# CTP synthase (ctps1a), Danio rerio

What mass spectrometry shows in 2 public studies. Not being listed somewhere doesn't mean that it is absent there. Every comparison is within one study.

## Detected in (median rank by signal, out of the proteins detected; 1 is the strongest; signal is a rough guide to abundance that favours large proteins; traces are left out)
- PAC2 cells [no. 660 of 6400 (1 study)]
- atrium [no. 3600 of 5300 (1 study)]

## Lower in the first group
- day 14 (stationary phase) vs day 8 (exponential phase) — zebrafish PAC2 embryonic cell line cultured cells — 1.8x (n=4)
- day 28 (late stationary phase) vs day 4 (early exponential phase) — zebrafish PAC2 embryonic cell line cultured cells — 2x (n=3)
- day 18 (early stationary phase) vs day 7 (mid-exponential phase) — zebrafish PAC2 embryonic cell line cultured cells — 1.7x (n=3)